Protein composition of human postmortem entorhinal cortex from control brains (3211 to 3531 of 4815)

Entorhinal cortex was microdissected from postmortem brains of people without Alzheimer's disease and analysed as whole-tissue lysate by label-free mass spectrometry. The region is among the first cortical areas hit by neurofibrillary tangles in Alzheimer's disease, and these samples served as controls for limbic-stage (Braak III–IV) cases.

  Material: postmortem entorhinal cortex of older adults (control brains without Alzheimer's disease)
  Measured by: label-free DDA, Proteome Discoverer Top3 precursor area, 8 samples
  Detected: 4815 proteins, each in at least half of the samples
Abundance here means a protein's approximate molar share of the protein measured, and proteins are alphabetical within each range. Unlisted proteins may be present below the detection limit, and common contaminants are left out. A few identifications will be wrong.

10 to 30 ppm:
  AACS – Acetoacetyl-CoA synthetase [Q86V21]
  ABCA5 – Cholesterol transporter ABCA5 [Q8WWZ7]
  ACADS – Short-chain specific acyl-CoA dehydrogenase, mitochondrial [P16219]
  ACIN1 – Apoptotic chromatin condensation inducer in the nucleus [Q9UKV3]
  ADCY8 – Adenylate cyclase type 8 [P40145]
  ADCY9 – Adenylate cyclase type 9 [O60503]
  ADHFE1 – Hydroxyacid-oxoacid transhydrogenase, mitochondrial [Q8IWW8]
  ADK – Adenosine kinase [P55263]
  AGFG2 – Arf-GAP domain and FG repeat-containing protein 2 [O95081]
  AGPS – Alkyldihydroxyacetonephosphate synthase, peroxisomal [O00116]
  AGTPBP1 – Cytosolic carboxypeptidase 1 [Q9UPW5]
  AIFM3 – Apoptosis-inducing factor 3 [Q96NN9]
  AKAP10 – A-kinase anchor protein 10, mitochondrial [O43572]
  ALG2 – Alpha-1,3/1,6-mannosyltransferase ALG2 [Q9H553]
  AMDHD2 – N-acetylglucosamine-6-phosphate deacetylase [Q9Y303]
  ANKMY2 – Ankyrin repeat and MYND domain-containing protein 2 [Q8IV38]
  ANKRD13D – Ankyrin repeat domain-containing protein 13D [Q6ZTN6]
  AP1S1 – AP-1 complex subunit sigma-1A [P61966]
  APC – Adenomatous polyposis coli protein [P25054]
  ARFGEF1 – Brefeldin A-inhibited guanine nucleotide-exchange protein 1 [Q9Y6D6]
  ARHGAP12 – Rho GTPase-activating protein 12 [Q8IWW6]
  ATL3 – Atlastin-3 [Q6DD88]
  ATP2C1 – Calcium-transporting ATPase type 2C member 1 [P98194]
  BABAM2 – BRISC and BRCA1-A complex member 2 [Q9NXR7]
  BCAT2 – Branched-chain-amino-acid aminotransferase, mitochondrial [O15382]
  BCL2L2 – Bcl-2-like protein 2 [Q92843]
  BTF3L4 – Transcription factor BTF3 homolog 4 [Q96K17]
  CAMSAP1 – Calmodulin-regulated spectrin-associated protein 1 [Q5T5Y3]
  CD38 – ADP-ribosyl cyclase/cyclic ADP-ribose hydrolase 1 [P28907]
  CDH11 – Cadherin-11 [P55287]
  CDH8 – Cadherin-8 [P55286]
  CDK11B – Cyclin-dependent kinase 11B [P21127]
  CLCC1 – Chloride channel CLIC-like protein 1 [Q96S66]
  CLCN7 – H(+)/Cl(-) exchange transporter 7 [P51798]
  CNNM1 – Metal transporter CNNM1 [Q9NRU3]
  CNNM2 – Metal transporter CNNM2 [Q9H8M5]
  CNTN5 – Contactin-5 [O94779]
  CNTNAP4 – Contactin-associated protein-like 4 [Q9C0A0]
  COG5 – Conserved oligomeric Golgi complex subunit 5 [Q9UP83]
  COMMD2 – COMM domain-containing protein 2 [Q86X83]
  COPG2 – Coatomer subunit gamma-2 [Q9UBF2]
  CPLX3 – Complexin-3 [Q8WVH0]
  CPSF7 – Cleavage and polyadenylation specificity factor subunit 7 [Q8N684]
  CRABP1 – Cellular retinoic acid-binding protein 1 [P29762]
  CSNK1A1 – Casein kinase I isoform alpha [P48729]
  CSNK1G3 – Casein kinase I isoform gamma-3 [Q9Y6M4]
  CTNNA1 – Catenin alpha-1 [P35221]
  CTNNBL1 – Beta-catenin-like protein 1 [Q8WYA6]
  CUTC – Copper homeostasis protein cutC homolog [Q9NTM9]
  CWC15 – Spliceosome-associated protein CWC15 homolog [Q9P013]
  CXADR – Coxsackievirus and adenovirus receptor [P78310]
  CYBC1 – Cytochrome b-245 chaperone 1 [Q9BQA9]
  DDHD2 – Triacylglycerol hydrolase DDHD2 [O94830]
  DDX46 – Probable ATP-dependent RNA helicase DDX46 [Q7L014]
  DGKE – Diacylglycerol kinase epsilon [P52429]
  DKC1 – H/ACA ribonucleoprotein complex subunit DKC1 [O60832]
  DMAC2L – ATP synthase subunit s, mitochondrial [Q99766]
  DRG2 – Developmentally-regulated GTP-binding protein 2 [P55039]
  EGLN1 – Egl nine homolog 1 [Q9GZT9]
  EIF2B2 – Translation initiation factor eIF2B subunit beta [P49770]
  ELMOD1 – ELMO domain-containing protein 1 [Q8N336]
  ELP3 – Elongator complex protein 3 [Q9H9T3]
  EMC4 – ER membrane protein complex subunit 4 [Q5J8M3]
  EML1 – Echinoderm microtubule-associated protein-like 1 [O00423]
  EPHB2 – Ephrin type-B receptor 2 [P29323]
  EPHB6 – Ephrin type-B receptor 6 [O15197]
  ERBB4 – Receptor tyrosine-protein kinase erbB-4 [Q15303]
  ERLIN1 – Erlin-1 [O75477]
  EWSR1 – RNA-binding protein EWS [Q01844]
  FAM114A2 – Protein FAM114A2 [Q9NRY5]
  FAM120B – Constitutive coactivator of peroxisome proliferator-activated receptor gamma [Q96EK7]
  FAM120C – Constitutive coactivator of PPAR-gamma-like protein 2 [Q9NX05]
  FAM169A – Soluble lamin-associated protein of 75 kDa [Q9Y6X4]
  FBLN1 – Fibulin-1 [P23142]
  FBN1 – Fibrillin-1 [P35555]
  FBXO21 – F-box only protein 21 [O94952]
  FBXO22 – F-box only protein 22 [Q8NEZ5]
  FDFT1 – Squalene synthase [P37268]
  G3BP1 – Ras GTPase-activating protein-binding protein 1 [Q13283]
  GABRA5 – Gamma-aminobutyric acid receptor subunit alpha-5 [P31644]
  GABRG1 – Gamma-aminobutyric acid receptor subunit gamma-1 [Q8N1C3]
  GADD45GIP1 – Large ribosomal subunit protein mL64 [Q8TAE8]
  GATC – Glutamyl-tRNA(Gln) amidotransferase subunit C, mitochondrial [O43716]
  GBE1 – 1,4-alpha-glucan-branching enzyme [Q04446]
  GBF1 – Golgi-specific brefeldin A-resistance guanine nucleotide exchange factor 1 [Q92538]
  GCN1 – Stalled ribosome sensor GCN1 [Q92616]
  GIT2 – ARF GTPase-activating protein GIT2 [Q14161]
  GLYR1 – Cytokine-like nuclear factor N-PAC [Q49A26]
  GMPPB – Mannose-1-phosphate guanylyltransferase catalytic subunit beta [Q9Y5P6]
  GNAL – Guanine nucleotide-binding protein G(olf) subunit alpha [P38405]
  GOLM1 – Golgi membrane protein 1 [Q8NBJ4]
  GRAMD4 – GRAM domain-containing protein 4 [Q6IC98]
  HCN1 – Potassium/sodium hyperpolarization-activated cyclic nucleotide-gated channel 1 [O60741]
  HDAC2 – Histone deacetylase 2 [Q92769]
  HEBP2 – Heme-binding protein 2 [Q9Y5Z4]
  HECTD1 – E3 ubiquitin-protein ligase HECTD1 [Q9ULT8]
  HECW1 – E3 ubiquitin-protein ligase HECW1 [Q76N89]
  HERC1 – Probable E3 ubiquitin-protein ligase HERC1 [Q15751]
  HEXB – Beta-hexosaminidase subunit beta [P07686]
  HHATL – Protein-cysteine N-palmitoyltransferase HHAT-like protein [Q9HCP6]
  HLA-DRA – HLA class II histocompatibility antigen, DR alpha chain [P01903]
  HLCS – Biotin--protein ligase [P50747]
  HTATIP2 – Protein HTATIP2 [Q9BUP3]
  HTATSF1 – 17S U2 SnRNP complex component HTATSF1 [O43719]
  IGFBP5 – Insulin-like growth factor-binding protein 5 [P24593]
  IGHV3-74 – Immunoglobulin heavy variable 3-74 [A0A0B4J1X5]
  IGSF9B – Protein turtle homolog B [Q9UPX0]
  IMPACT – Protein IMPACT [Q9P2X3]
  IRAG1 – Inositol 1,4,5-triphosphate receptor associated 1 [Q9Y6F6]
  JAKMIP2 – Janus kinase and microtubule-interacting protein 2 [Q96AA8]
  JAKMIP3 – Janus kinase and microtubule-interacting protein 3 [Q5VZ66]
  JCAD – Junctional cadherin 5-associated protein [Q9P266]
  JCHAIN – Immunoglobulin J chain [P01591]
  JUP – Junction plakoglobin [P14923]
  KCTD4 – BTB/POZ domain-containing protein KCTD4 [Q8WVF5]
  KDSR – 3-ketodihydrosphingosine reductase [Q06136]
  KHDRBS3 – KH domain-containing, RNA-binding, signal transduction-associated protein 3 [O75525]
  LACTB – Serine beta-lactamase-like protein LACTB, mitochondrial [P83111]
  LAGE3 – EKC/KEOPS complex subunit LAGE3 [Q14657]
  LGALS8 – Galectin-8 [O00214]
  LMCD1 – LIM and cysteine-rich domains protein 1 [Q9NZU5]
  LRRC14 – Leucine-rich repeat-containing protein 14 [Q15048]
  LRRC75A – Leucine-rich repeat-containing protein 75A [Q8NAA5]
  LSM8 – U6 snRNA-associated Sm-like protein LSm8 [O95777]
  LYPLAL1 – Lysophospholipase-like protein 1 [Q5VWZ2]
  LYRM1 – LYR motif-containing protein 1 [O43325]
  LYSMD1 – LysM and putative peptidoglycan-binding domain-containing protein 1 [Q96S90]
  MACROD2 – ADP-ribose glycohydrolase MACROD2 [A1Z1Q3]
  MAP3K5 – Mitogen-activated protein kinase kinase kinase 5 [Q99683]
  MEGF8 – Multiple epidermal growth factor-like domains protein 8 [Q7Z7M0]
  MGRN1 – E3 ubiquitin-protein ligase MGRN1 [O60291]
  MMAA – Methylmalonic aciduria type A protein, mitochondrial [Q8IVH4]
  MOXD1 – DBH-like monooxygenase protein 1 [Q6UVY6]
  MPP7 – MAGUK p55 subfamily member 7 [Q5T2T1]
  MRPL19 – Large ribosomal subunit protein bL19m [P49406]
  MRPL39 – Large ribosomal subunit protein mL39 [Q9NYK5]
  MRPS11 – Small ribosomal subunit protein uS11m [P82912]
  MRPS22 – Small ribosomal subunit protein mS22 [P82650]
  MRPS27 – Small ribosomal subunit protein mS27 [Q92552]
  MRPS7 – Small ribosomal subunit protein uS7m [Q9Y2R9]
  MRPS9 – Small ribosomal subunit protein uS9m [P82933]
  MTMR10 – Myotubularin-related protein 10 [Q9NXD2]
  MVB12B – Multivesicular body subunit 12B [Q9H7P6]
  NACA – Nascent polypeptide-associated complex subunit alpha, muscle-specific form [E9PAV3]
  NAT14 – Probable N-acetyltransferase 14 [Q8WUY8]
  NDUFAF8 – NADH dehydrogenase [ubiquinone] 1 alpha subcomplex assembly factor 8 [A1L188]
  NOLC1 – Nucleolar and coiled-body phosphoprotein 1 [Q14978]
  NPDC1 – Neural proliferation differentiation and control protein 1 [Q9NQX5]
  NUDT9 – ADP-ribose pyrophosphatase, mitochondrial [Q9BW91]
  ODR4 – Protein odr-4 homolog [Q5SWX8]
  OLFM2 – Noelin-2 [O95897]
  OSCP1 – Protein OSCP1 [Q8WVF1]
  PALM2AKAP2 – PALM2-AKAP2 fusion protein [Q9Y2D5]
  PCDHGC3 – Protocadherin gamma-C3 [Q9UN70]
  PDE4B – 3',5'-cyclic-AMP phosphodiesterase 4B [Q07343]
  PDE6D – Retinal rod rhodopsin-sensitive cGMP 3',5'-cyclic phosphodiesterase subunit delta [O43924]
  PDLIM5 – PDZ and LIM domain protein 5 [Q96HC4]
  PDPR – Pyruvate dehydrogenase phosphatase regulatory subunit, mitochondrial [Q8NCN5]
  PDXDC1 – Pyridoxal-dependent decarboxylase domain-containing protein 1 [Q6P996]
  PEX14 – Peroxisomal membrane protein PEX14 [O75381]
  PEX5 – Peroxisomal targeting signal 1 receptor [P50542]
  PHACTR2 – Phosphatase and actin regulator 2 [O75167]
  PIGT – GPI-anchor transamidase component PIGT [Q969N2]
  PIPSL – Putative PIP5K1A and PSMD4-like protein [A2A3N6]
  PISD – Phosphatidylserine decarboxylase proenzyme, mitochondrial [Q9UG56]
  PITPNM2 – Membrane-associated phosphatidylinositol transfer protein 2 [Q9BZ72]
  PLCB3 – 1-phosphatidylinositol 4,5-bisphosphate phosphodiesterase beta-3 [Q01970]
  PLCH2 – 1-phosphatidylinositol 4,5-bisphosphate phosphodiesterase eta-2 [O75038]
  PLEKHA1 – Pleckstrin homology domain-containing family A member 1 [Q9HB21]
  PLEKHO2 – Pleckstrin homology domain-containing family O member 2 [Q8TD55]
  PLGRKT – Plasminogen receptor (KT) [Q9HBL7]
  PLSCR4 – Phospholipid scramblase 4 [Q9NRQ2]
  PLXND1 – Plexin-D1 [Q9Y4D7]
  PNN – Pinin [Q9H307]
  POLR2M – DNA-directed RNA polymerase II subunit GRINL1A, isoforms 4/5 [Q6EEV4]
  PPCS – Phosphopantothenate--cysteine ligase [Q9HAB8]
  PPID – Peptidyl-prolyl cis-trans isomerase D [Q08752]
  PPM1G – Protein phosphatase 1G [O15355]
  PPP2R2C – Serine/threonine-protein phosphatase 2A 55 kDa regulatory subunit B gamma isoform [Q9Y2T4]
  PPTC7 – Protein phosphatase PTC7 homolog [Q8NI37]
  PRCP – Lysosomal Pro-X carboxypeptidase [P42785]
  PRRC2A – Protein PRRC2A [P48634]
  PRUNE2 – Protein prune homolog 2 [Q8WUY3]
  PTP4A2 – Protein tyrosine phosphatase type IVA 2 [Q12974]
  PTPMT1 – Phosphatidylglycerophosphatase and protein-tyrosine phosphatase 1 [Q8WUK0]
  PTPN1 – Tyrosine-protein phosphatase non-receptor type 1 [P18031]
  PUM1 – Pumilio homolog 1 [Q14671]
  PXK – PX domain-containing protein kinase-like protein [Q7Z7A4]
  RAB11FIP2 – Rab11 family-interacting protein 2 [Q7L804]
  RAB6D – Ras-related protein Rab-6D [Q53S08]
  RAB9A – Ras-related protein Rab-9A [P51151]
  RAB9B – Ras-related protein Rab-9B [Q9NP90]
  RHBDD2 – Rhomboid domain-containing protein 2 [Q6NTF9]
  RIMS2 – Regulating synaptic membrane exocytosis protein 2 [Q9UQ26]
  RNF126 – E3 ubiquitin-protein ligase RNF126 [Q9BV68]
  RNPS1 – RNA-binding protein with serine-rich domain 1 [Q15287]
  RO60 – RNA-binding protein RO60 [P10155]
  ROBO1 – Roundabout homolog 1 [Q9Y6N7]
  ROCK1 – Rho-associated protein kinase 1 [Q13464]
  RTN4IP1 – NAD(P)H oxidoreductase RTN4IP1, mitochondrial [Q8WWV3]
  RTN4R – Reticulon-4 receptor [Q9BZR6]
  SACS – Sacsin [Q9NZJ4]
  SAFB2 – Scaffold attachment factor B2 [Q14151]
  SARM1 – NAD(+) hydrolase SARM1 [Q6SZW1]
  SART1 – U4/U6.U5 tri-snRNP-associated protein 1 [O43290]
  SCIN – Scinderin [Q9Y6U3]
  SDSL – Serine dehydratase-like [Q96GA7]
  SEC11C – Signal peptidase complex catalytic subunit SEC11C [Q9BY50]
  SEC24B – Protein transport protein Sec24B [O95487]
  SEH1L – Nucleoporin SEH1 [Q96EE3]
  SELENOF – Selenoprotein F [O60613]
  SETD3 – Actin-histidine N-methyltransferase [Q86TU7]
  SH2B1 – SH2B adapter protein 1 [Q9NRF2]
  SHMT1 – Serine hydroxymethyltransferase, cytosolic [P34896]
  SLC39A10 – Zinc transporter ZIP10 [Q9ULF5]
  SLC39A12 – Zinc transporter ZIP12 [Q504Y0]
  SLC39A6 – Zinc transporter ZIP6 [Q13433]
  SLC7A8 – Large neutral amino acids transporter small subunit 2 [Q9UHI5]
  SLTM – SAFB-like transcription modulator [Q9NWH9]
  SMARCA5 – SWI/SNF-related matrix-associated actin-dependent regulator of chromatin subfamily A member 5 [O60264]
  SMCR8 – Guanine nucleotide exchange protein SMCR8 [Q8TEV9]
  SMOC1 – SPARC-related modular calcium-binding protein 1 [Q9H4F8]
  SMPD1 – Sphingomyelin phosphodiesterase [P17405]
  SNRPF – Small nuclear ribonucleoprotein F [P62306]
  SNX7 – Sorting nexin-7 [Q9UNH6]
  SORCS2 – VPS10 domain-containing receptor SorCS2 [Q96PQ0]
  SPCS3 – Signal peptidase complex subunit 3 [P61009]
  SPOCK1 – Testican-1 [Q08629]
  SPOCK3 – Testican-3 [Q9BQ16]
  SRP9 – Signal recognition particle 9 kDa protein [P49458]
  SRSF5 – Serine/arginine-rich splicing factor 5 [Q13243]
  STARD10 – START domain-containing protein 10 [Q9Y365]
  STARD7 – StAR-related lipid transfer protein 7, mitochondrial [Q9NQZ5]
  STAT5B – Signal transducer and activator of transcription 5B [P51692]
  STAU1 – Double-stranded RNA-binding protein Staufen homolog 1 [O95793]
  STK11 – Serine/threonine-protein kinase STK11 [Q15831]
  SVIP – Small VCP/p97-interacting protein [Q8NHG7]
  SYVN1 – E3 ubiquitin-protein ligase synoviolin [Q86TM6]
  TAF15 – TATA-binding protein-associated factor 2N [Q92804]
  TATDN1 – Deoxyribonuclease TATDN1 [Q6P1N9]
  TBRG4 – FAST kinase domain-containing protein 4 [Q969Z0]
  TCAF1 – TRPM8 channel-associated factor 1 [Q9Y4C2]
  TECPR2 – Tectonin beta-propeller repeat-containing protein 2 [O15040]
  TFCP2 – Alpha-globin transcription factor CP2 [Q12800]
  TMEM132A – Transmembrane protein 132A [Q24JP5]
  TRAPPC11 – Trafficking protein particle complex subunit 11 [Q7Z392]
  TRAPPC12 – Trafficking protein particle complex subunit 12 [Q8WVT3]
  TSC22D1 – TSC22 domain family protein 1 [Q15714]
  TTC39C – Tetratricopeptide repeat protein 39C [Q8N584]
  TTC9 – Tetratricopeptide repeat protein 9A [Q92623]
  TTN – Titin [Q8WZ42]
  TTYH2 – Protein tweety homolog 2 [Q9BSA4]
  TUSC2 – Tumor suppressor candidate 2 [O75896]
  TYMP – Thymidine phosphorylase [P19971]
  UBFD1 – Ubiquitin domain-containing protein UBFD1 [O14562]
  ULK3 – Serine/threonine-protein kinase ULK3 [Q6PHR2]
  UPF2 – Regulator of nonsense transcripts 2 [Q9HAU5]
  VAMP3 – Vesicle-associated membrane protein 3 [Q15836]
  VWA8 – von Willebrand factor A domain-containing protein 8 [A3KMH1]
  WDR17 – WD repeat-containing protein 17 [Q8IZU2]
  WDR41 – WD repeat-containing protein 41 [Q9HAD4]
  WDR45 – WD repeat domain phosphoinositide-interacting protein 4 [Q9Y484]
  WDR54 – WD repeat-containing protein 54 [Q9H977]
  WDR91 – WD repeat-containing protein 91 [A4D1P6]
  ZC3H15 – Zinc finger CCCH domain-containing protein 15 [Q8WU90]
  ZDHHC5 – Palmitoyltransferase ZDHHC5 [Q9C0B5]
  ZNF365 – Protein ZNF365 [Q70YC5]

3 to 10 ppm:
  ADGRA1 – Adhesion G protein-coupled receptor A1 [Q86SQ6]
  BANF1 – Barrier-to-autointegration factor [O75531]
  BCAR1 – Breast cancer anti-estrogen resistance protein 1 [P56945]
  BSDC1 – BSD domain-containing protein 1 [Q9NW68]
  CCDC25 – Coiled-coil domain-containing protein 25 [Q86WR0]
  DNAJB12 – DnaJ homolog subfamily B member 12 [Q9NXW2]
  DOCK7 – Dedicator of cytokinesis protein 7 [Q96N67]
  DYRK1A – Dual specificity tyrosine-phosphorylation-regulated kinase 1A [Q13627]
  ENPP2 – Autotaxin [Q13822]
  GLRX3 – Glutaredoxin-3 [O76003]
  IGHM – Immunoglobulin heavy constant mu [P01871]
  ITGB8 – Integrin beta-8 [P26012]
  KLHL22 – Kelch-like protein 22 [Q53GT1]
  LYN – Tyrosine-protein kinase Lyn [P07948]
  LYRM2 – LYR motif-containing protein 2 [Q9NU23]
  MAP3K7 – Mitogen-activated protein kinase kinase kinase 7 [O43318]
  MRPS15 – Small ribosomal subunit protein uS15m [P82914]
  MTMR6 – Phosphatidylinositol-3,5-bisphosphate 3-phosphatase MTMR6 [Q9Y217]
  MYO1B – Unconventional myosin-Ib [O43795]
  NARS2 – Asparaginyl-tRNA synthetase [Q96I59]
  PARS2 – Probable proline--tRNA ligase, mitochondrial [Q7L3T8]
  PCSK2 – Neuroendocrine convertase 2 [P16519]
  PDCD10 – Programmed cell death protein 10 [Q9BUL8]
  PDHA2 – Pyruvate dehydrogenase E1 component subunit alpha, testis-specific form, mitochondrial [P29803]
  PDK1 – [Pyruvate dehydrogenase (acetyl-transferring)] kinase isozyme 1, mitochondrial [Q15118]
  PHLDA3 – Pleckstrin homology-like domain family A member 3 [Q9Y5J5]
  PML – Protein PML [P29590]
  PNKD – Probable thioesterase PNKD [Q8N490]
  POLDIP2 – Polymerase delta-interacting protein 2 [Q9Y2S7]
  PPP1R12B – Protein phosphatase 1 regulatory subunit 12B [O60237]
  RAPH1 – Ras-associated and pleckstrin homology domains-containing protein 1 [Q70E73]
  RBFOX2 – RNA binding protein fox-1 homolog 2 [O43251]
  RMND1 – Required for meiotic nuclear division protein 1 homolog [Q9NWS8]
  RPA2 – Replication protein A 32 kDa subunit [P15927]
  RPAP1 – RNA polymerase II-associated protein 1 [Q9BWH6]
  RPE – Ribulose-phosphate 3-epimerase [Q96AT9]
  RPS15 – Small ribosomal subunit protein uS19 [P62841]
  SELENOH – Selenoprotein H [Q8IZQ5]
  SH3PXD2A – SH3 and PX domain-containing protein 2A [Q5TCZ1]
  SLC39A7 – Zinc transporter SLC39A7 [Q92504]
  SNAP47 – Synaptosomal-associated protein 47 [Q5SQN1]
  SON – Protein SON [P18583]
  SSRP1 – FACT complex subunit SSRP1 [Q08945]
  STX5 – Syntaxin-5 [Q13190]
  SYNRG – Synergin gamma [Q9UMZ2]
  TCEAL5 – Transcription elongation factor A protein-like 5 [Q5H9L2]
  TMEFF1 – Tomoregulin-1 [Q8IYR6]
  TOP2B – DNA topoisomerase 2-beta [Q02880]
  TPM2 – Tropomyosin beta chain [P07951]
  UBE2Q1 – Ubiquitin-conjugating enzyme E2 Q1 [Q7Z7E8]
  VPS8 – Vacuolar protein sorting-associated protein 8 homolog [Q8N3P4]
  ZNF638 – Zinc finger protein 638 [Q14966]
  ZSCAN18 – Zinc finger and SCAN domain-containing protein 18 [Q8TBC5]
  ZYG11B – Protein zyg-11 homolog B [Q9C0D3]